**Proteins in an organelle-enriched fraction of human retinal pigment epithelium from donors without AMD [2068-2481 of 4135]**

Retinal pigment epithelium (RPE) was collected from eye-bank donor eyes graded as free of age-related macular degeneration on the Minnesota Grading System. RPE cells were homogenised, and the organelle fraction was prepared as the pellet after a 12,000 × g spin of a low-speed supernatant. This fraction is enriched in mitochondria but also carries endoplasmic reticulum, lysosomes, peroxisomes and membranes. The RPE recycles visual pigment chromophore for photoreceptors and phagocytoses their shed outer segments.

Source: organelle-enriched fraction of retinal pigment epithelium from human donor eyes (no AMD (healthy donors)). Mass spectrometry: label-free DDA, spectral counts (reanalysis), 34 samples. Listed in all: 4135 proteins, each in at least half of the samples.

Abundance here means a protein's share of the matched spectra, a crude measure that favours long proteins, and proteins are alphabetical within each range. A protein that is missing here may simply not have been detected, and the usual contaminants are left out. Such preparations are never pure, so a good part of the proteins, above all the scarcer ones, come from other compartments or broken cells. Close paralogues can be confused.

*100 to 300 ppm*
- A1BG [usual location: secreted]
- ABCC4 [usual location: basolateral cell membrane and apical cell membrane]
- AHCY [usual location: cytoplasm and melanosome]
- AKT2 [usual location: cytoplasm and nucleus]
- APOD [usual location: secreted]
- ARFGAP1 [usual location: cytoplasm and Golgi]
- ARFIP1 [usual location: Golgi]
- ARHGAP12
- ARHGAP35 [usual location: cytoplasm and cytoskeleton]
- ARR3 [usual location: photoreceptor inner segment and cell projection]
- ASRGL1 [usual location: cytoplasm]
- ATP5IF1 [usual location: mitochondrion]
- C17orf75 [usual location: Golgi and cytoplasmic vesicle]
- C19orf25
- C6 [usual location: secreted and target cell membrane]
- CA1 [usual location: cytoplasm]
- CAB39 [usual location: cytoplasm]
- CAMK1 [usual location: cytoplasm and nucleus]
- CCDC134 [usual location: endoplasmic reticulum and secreted]
- CDH1 [usual location: cell junction and adherens junction]
- CEPT1 [usual location: endoplasmic reticulum and nucleus]
- CHMP5 [usual location: cytoplasm and cytosol]
- CLN6 [usual location: endoplasmic reticulum]
- CMAS [usual location: nucleus]
- CNOT1 [usual location: cytoplasm and p-body]
- COA3 [usual location: mitochondrion]
- COG1 [usual location: Golgi]
- COPZ1 [usual location: cytoplasm and Golgi]
- COQ9 [usual location: mitochondrion]
- CPE [usual location: cytoplasmic vesicle and secretory vesicle]
- CPT1B [usual location: mitochondrion]
- DAG1 [usual location: secreted and extracellular space]
- DYNLRB1 [usual location: cytoplasm and cytoskeleton]
- EIF2B4 [usual location: cytoplasm and cytosol]
- EIF3L [usual location: cytoplasm]
- EXT2 [usual location: Golgi and endoplasmic reticulum]
- FOLR1 [usual location: cell membrane and apical cell membrane]
- FTH1 [usual location: cytoplasm and lysosome]
- FUBP1 [usual location: nucleus]
- GALNT7 [usual location: Golgi]
- GAR1 [usual location: nucleus and nucleolus]
- GDAP2
- GLOD4 [usual location: mitochondrion]
- GM2A [usual location: lysosome]
- GNAT2 [usual location: cell projection and cilium]
- GORASP2 [usual location: Golgi and endoplasmic reticulum]
- GPR157 [usual location: cell projection and cilium membrane]
- GPX3 [usual location: secreted]
- GTPBP1 [usual location: cytoplasm]
- HBD
- HDHD5
- HEG1 [usual location: cell membrane and cell junction]
- HINT2 [usual location: mitochondrion]
- HNRNPF [usual location: nucleus and nucleoplasm]
- HTRA1 [usual location: cell membrane and secreted]
- IDE [usual location: cytoplasm and cytosol]
- INF2 [usual location: cytoplasm and perinuclear region]
- IST1 [usual location: cytoplasmic vesicle and cytoplasm]
- KIAA2013 [usual location: membrane]
- KSR1 [usual location: cytoplasm and membrane]
- LMBRD1 [usual location: endoplasmic reticulum and lysosome]
- LMOD1 [usual location: cytoplasm and myofibril]
- M6PR [usual location: lysosome]
- MAN1A2 [usual location: Golgi]
- MAP2K6 [usual location: nucleus and cytoplasm]
- MAT2A
- MCUR1 [usual location: mitochondrion]
- MREG [usual location: apical cell membrane and melanosome membrane]
- MRPL11 [usual location: mitochondrion]
- MRPL23 [usual location: mitochondrion]
- MRPL41 [usual location: mitochondrion]
- MT-ATP6 [usual location: mitochondrion]
- MT-CO1 [usual location: mitochondrion]
- NDUFB1 [usual location: mitochondrion]
- NDUFV3 [usual location: mitochondrion]
- NEO1 [usual location: cell membrane]
- NT5C3A [usual location: cytoplasm and endoplasmic reticulum]
- PAQR4 [usual location: Golgi]
- PGAP1 [usual location: endoplasmic reticulum]
- PGM5 [usual location: cell junction and adherens junction]
- PLS3 [usual location: cytoplasm]
- PRKACB [usual location: cytoplasm and cell membrane]
- PSMA2 [usual location: cytoplasm and nucleus]
- PSMA3 [usual location: cytoplasm and nucleus]
- PSMB4 [usual location: cytoplasm and nucleus]
- PSMB5 [usual location: cytoplasm and nucleus]
- PSMD4
- PSMD5
- PTPRA [usual location: cell membrane and cell junction]
- PXMP4 [usual location: peroxisome]
- RAB2B [usual location: cell membrane and endoplasmic reticulum]
- RAB30 [usual location: membrane and Golgi]
- RAB39B [usual location: cell membrane and cytoplasmic vesicle membrane]
- RBBP7 [usual location: nucleus]
- RDH12 [usual location: endoplasmic reticulum]
- RHBDD2 [usual location: Golgi]
- RMDN1 [usual location: cytoplasm and cytoskeleton]
- RPS26 [usual location: cytoplasm and cytosol]
- RTBDN [usual location: secreted and extracellular space]
- SARS1 [usual location: cytoplasm and nucleus]
- SCAMP2 [usual location: Golgi and recycling endosome membrane]
- SCRN1 [usual location: cytoplasm]
- SF3B3 [usual location: nucleus]
- SFXN5 [usual location: mitochondrion]
- SLC1A4 [usual location: membrane and melanosome]
- SLC41A3 [usual location: mitochondrion]
- SLC66A2 [usual location: membrane]
- SLC7A1 [usual location: cell membrane]
- SMAD2 [usual location: cytoplasm and nucleus]
- SPCS1 [usual location: endoplasmic reticulum]
- SPPL2A [usual location: late endosome membrane and lysosome]
- SRP14 [usual location: cytoplasm]
- SRP54 [usual location: nucleus and cytoplasm]
- SSX2IP [usual location: cell junction and adherens junction]
- STX10 [usual location: Golgi]
- SYNJ1 [usual location: cytoplasm and perinuclear region]
- TAGLN2
- TAX1BP1 [usual location: cytoplasm and mitochondrion]
- TBCD [usual location: cell junction and tight junction]
- TKFC
- TM7SF2 [usual location: microsome membrane and endoplasmic reticulum]
- TMEM256 [usual location: membrane]
- TPCN1 [usual location: lysosome and endosome membrane]
- TSFM [usual location: mitochondrion]
- TUBA4A [usual location: cytoplasm and cytoskeleton]
- TUBB6 [usual location: cytoplasm and cytoskeleton]
- UBAC2 [usual location: endoplasmic reticulum]
- UBQLN2 [usual location: cytoplasm and nucleus]
- VKORC1L1 [usual location: endoplasmic reticulum]
- VPS33B [usual location: late endosome membrane and lysosome]
- VPS39 [usual location: cytoplasm and lysosome]
- WDR24 [usual location: lysosome]
- YES1 [usual location: cell membrane and cytoplasm]
- YKT6 [usual location: cytoplasm and cytosol]

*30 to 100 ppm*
- ABHD17B [usual location: cell membrane and recycling endosome membrane]
- ACAD10
- ACOT13 [usual location: cytoplasm and cytosol]
- ACSF2 [usual location: mitochondrion]
- ADAM17 [usual location: cell membrane]
- ADHFE1 [usual location: mitochondrion]
- AGAP3 [usual location: cytoplasm]
- AGTRAP [usual location: endoplasmic reticulum and Golgi]
- AKAP10 [usual location: mitochondrion and membrane]
- ALG12 [usual location: endoplasmic reticulum]
- AMPD2
- ANKLE2 [usual location: endoplasmic reticulum]
- ANO8 [usual location: cell membrane]
- ANXA1 [usual location: nucleus and cytoplasm]
- AP5B1
- APEH [usual location: cytoplasm]
- ARAP1 [usual location: cytoplasm and Golgi]
- ARHGEF10L [usual location: cytoplasm]
- ARL15
- ARPC5 [usual location: cytoplasm and cytoskeleton]
- ARSA [usual location: endoplasmic reticulum and lysosome]
- ARVCF [usual location: cell junction and adherens junction]
- ATP13A2 [usual location: lysosome and late endosome membrane]
- ATPAF2 [usual location: mitochondrion]
- B3GALNT2 [usual location: Golgi and endoplasmic reticulum]
- BCL2L1 [usual location: mitochondrion and cytoplasmic vesicle]
- BCLAF1 [usual location: cytoplasm and nucleus]
- BORCS6 [usual location: lysosome]
- C11orf54 [usual location: nucleus and cytoplasm]
- C3orf33 [usual location: membrane and secreted]
- C5 [usual location: secreted and target cell membrane]
- C6orf120 [usual location: secreted]
- CACYBP [usual location: nucleus and cytoplasm]
- CAP2 [usual location: cell membrane]
- CAST
- CCDC51 [usual location: mitochondrion]
- CCS [usual location: cytoplasm]
- CDC37 [usual location: cytoplasm]
- CDC5L [usual location: nucleus and cytoplasm]
- CDS1 [usual location: endoplasmic reticulum]
- CEP170B [usual location: cytoplasm and cytoskeleton]
- CKMT1A [usual location: mitochondrion]
- CMC1 [usual location: mitochondrion]
- COG2 [usual location: Golgi]
- COMMD3 [usual location: cytoplasm and nucleus]
- CRKL
- CSE1L [usual location: cytoplasm and nucleus]
- DENND4C [usual location: cytoplasmic vesicle membrane and cell membrane]
- DERL1 [usual location: endoplasmic reticulum]
- DERL2 [usual location: endoplasmic reticulum]
- DRG1 [usual location: nucleus and cytoplasm]
- DSTN
- EARS2 [usual location: mitochondrion]
- EBAG9 [usual location: Golgi]
- ECPAS [usual location: endoplasmic reticulum and endosome]
- EEF1B2
- EIF2A
- EIF2B5 [usual location: cytoplasm and cytosol]
- EIF2S3 [usual location: cytoplasm and cytosol]
- EIF3B [usual location: cytoplasm and stress granule]
- EIF3D [usual location: cytoplasm]
- EIF3E [usual location: cytoplasm and nucleus]
- ELOVL5 [usual location: endoplasmic reticulum and cell projection]
- ENPP5 [usual location: secreted and membrane]
- EPDR1 [usual location: lysosome and secreted]
- EPS15 [usual location: cytoplasm and cell membrane]
- EPS15L1 [usual location: cell membrane and nucleus]
- ERGIC2 [usual location: endoplasmic reticulum and Golgi]
- ERGIC3 [usual location: endoplasmic reticulum and Golgi]
- EXOC2 [usual location: midbody and midbody ring]
- F11R [usual location: cell junction and tight junction]
- FAM120C
- FBXO7 [usual location: cytoplasm and nucleus]
- FCSK
- FDX1 [usual location: mitochondrion]
- FGA [usual location: secreted]
- FGD4 [usual location: cytoplasm and cytoskeleton]
- FITM2 [usual location: endoplasmic reticulum]
- FN3K
- FOXRED1 [usual location: mitochondrion]
- GAB1
- GCLM
- GNAI1 [usual location: nucleus and cytoplasm]
- GNG7 [usual location: cell membrane]
- GPR107 [usual location: cell membrane and Golgi]
- GSTT1 [usual location: cytoplasm]
- GSTZ1 [usual location: cytoplasm]
- GUF1 [usual location: mitochondrion]
- GXYLT1 [usual location: membrane]
- H2AZ1 [usual location: nucleus and chromosome]
- HAGH [usual location: mitochondrion and cytoplasm]
- HDGF [usual location: nucleus and cytoplasm]
- HEBP2 [usual location: cytoplasm and mitochondrion]
- HFE [usual location: cell membrane]
- HIGD1A [usual location: mitochondrion]
- HNRNPH3 [usual location: nucleus]
- HP [usual location: secreted]
- IGHG2 [usual location: secreted and cell membrane]
- IGHG3 [usual location: secreted and cell membrane]
- IMPA1 [usual location: cytoplasm]
- ISCU [usual location: mitochondrion and cytoplasm]
- ITPRID2 [usual location: cytoplasm]
- JAGN1 [usual location: endoplasmic reticulum]
- KANK1 [usual location: cytoplasm and cell cortex]
- KIAA1191 [usual location: cytoplasm]
- KREMEN1 [usual location: cell membrane]
- LGALS3 [usual location: cytoplasm and nucleus]
- LIN7C [usual location: cell membrane and basolateral cell membrane]
- LYPLA2 [usual location: cytoplasm]
- MAP1LC3B [usual location: cytoplasmic vesicle and autophagosome membrane]
- MAP1S [usual location: nucleus and cytoplasm]
- MAP2K2 [usual location: cytoplasm and membrane]
- MAPK1 [usual location: cytoplasm and cytoskeleton]
- MAT2B
- MBOAT2 [usual location: endoplasmic reticulum]
- MCF2L [usual location: cytoplasm and cell membrane]
- MCU [usual location: mitochondrion]
- MECP2 [usual location: nucleus]
- MICOS13 [usual location: mitochondrion]
- MINPP1 [usual location: endoplasmic reticulum and secreted]
- MLST8 [usual location: lysosome and cytoplasm]
- MMP24OS
- MPST [usual location: cytoplasm and mitochondrion]
- MPV17 [usual location: mitochondrion]
- MRPL12 [usual location: mitochondrion]
- MRPL14 [usual location: mitochondrion]
- MRPL2 [usual location: mitochondrion]
- MRPL55 [usual location: mitochondrion]
- MRPL9 [usual location: mitochondrion]
- MRPS11 [usual location: mitochondrion]
- MRPS23 [usual location: mitochondrion]
- MRPS30 [usual location: mitochondrion]
- MRPS34 [usual location: mitochondrion]
- MRPS5 [usual location: mitochondrion]
- MSI2 [usual location: cytoplasm]
- MSRA [usual location: mitochondrion and cytoplasm]
- MT1G
- MUL1 [usual location: mitochondrion and peroxisome]
- MVK [usual location: cytoplasm and peroxisome]
- MYBBP1A [usual location: cytoplasm and nucleus]
- MYDGF [usual location: secreted and endoplasmic reticulum]
- MYO5B [usual location: cytoplasm]
- NACA [usual location: cytoplasm and nucleus]
- NCCRP1 [usual location: cytoplasm]
- NHLRC2 [usual location: cytoplasm and cytosol]
- NIT2 [usual location: cytoplasm]
- NOP56 [usual location: nucleus and nucleolus]
- NPRL3 [usual location: lysosome]
- NUDT9 [usual location: mitochondrion]
- OCLN [usual location: cell membrane and cell junction]
- OPA3 [usual location: mitochondrion]
- OSBPL11 [usual location: late endosome membrane and Golgi]
- PAFAH1B2 [usual location: cytoplasm]
- PAM16 [usual location: mitochondrion]
- PCDH18 [usual location: cell membrane]
- PDIA5 [usual location: endoplasmic reticulum]
- PDK3 [usual location: mitochondrion]
- PEX1 [usual location: cytoplasm and cytosol]
- PEX10 [usual location: peroxisome]
- PEX16 [usual location: peroxisome]
- PGAM5 [usual location: mitochondrion]
- PHKG2
- PHYH [usual location: peroxisome]
- PHYHD1
- PHYHIPL
- PIK3C3 [usual location: midbody and late endosome]
- PIP4K2B [usual location: endoplasmic reticulum and cell membrane]
- PITPNB [usual location: Golgi and endoplasmic reticulum]
- PLA2G6 [usual location: cytoplasm and cell membrane]
- PLD3 [usual location: endoplasmic reticulum and lysosome]
- PLG [usual location: secreted]
- PNP [usual location: cytoplasm]
- PNPLA7 [usual location: endoplasmic reticulum and lipid droplet]
- PPFIA1 [usual location: cytoplasm and cell cortex]
- PPM1L [usual location: membrane]
- PPP1CB [usual location: cytoplasm and nucleus]
- PPP2R5D [usual location: cytoplasm and nucleus]
- PPP6C [usual location: mitochondrion and cytoplasm]
- PRAF2 [usual location: endosome membrane]
- PRKAB1
- PRPF19 [usual location: nucleus and nucleoplasm]
- PRPSAP1
- PSEN2 [usual location: endoplasmic reticulum and Golgi]
- PSMA4 [usual location: cytoplasm and nucleus]
- PSMB1 [usual location: cytoplasm and nucleus]
- PSMD14
- PSMD8
- PSMF1 [usual location: cytoplasm and endoplasmic reticulum]
- PTGES3 [usual location: cytoplasm]
- PTPA [usual location: cytoplasm and nucleus]
- PXMP2 [usual location: peroxisome]
- QKI [usual location: nucleus and cytoplasm]
- QPCTL [usual location: Golgi]
- QRSL1 [usual location: mitochondrion]
- RAB11B [usual location: recycling endosome membrane and cytoplasmic vesicle]
- RAB24 [usual location: cytoplasm and cytosol]
- RAB32 [usual location: mitochondrion and cytoplasmic vesicle]
- RAB35 [usual location: cell membrane and membrane]
- RAB3A [usual location: cytoplasm and cytosol]
- RAE1 [usual location: cytoplasm and nucleus]
- RALB [usual location: cell membrane and midbody]
- RAP2B [usual location: recycling endosome membrane]
- RBM14 [usual location: nucleus and nucleolus]
- REEP6 [usual location: endoplasmic reticulum and cytoplasmic vesicle]
- RFT1 [usual location: endoplasmic reticulum]
- RIC8A [usual location: cytoplasm and cell cortex]
- RNF121 [usual location: endoplasmic reticulum]
- RNF170 [usual location: endoplasmic reticulum]
- RPL36AL [usual location: cytoplasm]
- RPL38 [usual location: cytoplasm]
- RPS21 [usual location: cytoplasm and cytosol]
- RPS27 [usual location: cytoplasm and nucleus]
- RRAS [usual location: cell membrane]
- RSL1D1 [usual location: nucleus and nucleolus]
- RUFY3 [usual location: cytoplasm and endomembrane system]
- S100A1 [usual location: cytoplasm and sarcoplasmic reticulum]
- SAR1B [usual location: endoplasmic reticulum and Golgi]
- SDHC [usual location: mitochondrion]
- SEC61B [usual location: endoplasmic reticulum]
- SELENOT [usual location: endoplasmic reticulum]
- SEPTIN5 [usual location: cytoplasm and cytoskeleton]
- SF3B2 [usual location: nucleus]
- SFXN4 [usual location: mitochondrion]
- SIAE [usual location: lysosome and cytoplasm]
- SLC16A4 [usual location: cell membrane]
- SLC25A46 [usual location: mitochondrion]
- SLC25A6 [usual location: mitochondrion and membrane]
- SLC2A8 [usual location: cell membrane and cytoplasmic vesicle membrane]
- SLC39A14 [usual location: cell membrane and apical cell membrane]
- SLC6A15 [usual location: membrane]
- SLC6A6 [usual location: cell membrane]
- SNAP29 [usual location: cytoplasm and Golgi]
- SNAPIN [usual location: membrane and cytoplasm]
- SNX1 [usual location: endosome membrane and Golgi]
- SPART [usual location: cytoplasm and midbody]
- SPCS3 [usual location: endoplasmic reticulum]
- SPRY1 [usual location: cytoplasm and membrane]
- SRP9 [usual location: cytoplasm]
- STK4 [usual location: cytoplasm and nucleus]
- STRAP [usual location: cytoplasm and nucleus]
- STX3 [usual location: apical cell membrane and nucleus]
- STX6 [usual location: Golgi and recycling endosome membrane]
- SULF1 [usual location: endoplasmic reticulum and Golgi]
- SYPL1 [usual location: cytoplasmic vesicle membrane and melanosome]
- TAP2 [usual location: endoplasmic reticulum]
- TARDBP [usual location: nucleus and cytoplasm]
- TARS1 [usual location: cytoplasm]
- TBC1D1 [usual location: nucleus]
- TBC1D9B [usual location: membrane]
- TCTN3 [usual location: membrane]
- TJP1 [usual location: cell membrane and cell junction]
- TMED5 [usual location: endoplasmic reticulum and Golgi]
- TMEM11 [usual location: mitochondrion]
- TMEM9B [usual location: lysosome and early endosome membrane]
- TMOD1 [usual location: cytoplasm and cytoskeleton]
- TMT1A [usual location: lipid droplet and endoplasmic reticulum]
- TMUB1 [usual location: membrane and postsynaptic cell membrane]
- TOM1L2
- TOMM6 [usual location: mitochondrion]
- TRAM1 [usual location: endoplasmic reticulum]
- TREX1 [usual location: nucleus and cytoplasm]
- TRPM1 [usual location: cell membrane and endoplasmic reticulum]
- TTYH2 [usual location: cell membrane]
- TUBG1 [usual location: cytoplasm and cytoskeleton]
- TXNDC17 [usual location: cytoplasm]
- UFD1 [usual location: nucleus and cytoplasm]
- UMPS
- UQCC6 [usual location: mitochondrion]
- USP33 [usual location: cytoplasm and perinuclear region]
- USP39 [usual location: nucleus]
- VCPIP1 [usual location: nucleus and cytoplasm]
- VMP1 [usual location: endoplasmic reticulum and cell membrane]
- VPS26B [usual location: cytoplasm and membrane]
- VPS37A [usual location: late endosome membrane and nucleus]
- VPS41 [usual location: endosome membrane and late endosome membrane]
- VPS50 [usual location: recycling endosome and membrane]
- WBP2 [usual location: cytoplasm and nucleus]
- YARS1 [usual location: cytoplasm and nucleus]
- YIF1B [usual location: endoplasmic reticulum and Golgi]
- YIPF3 [usual location: cell membrane and cytoplasm]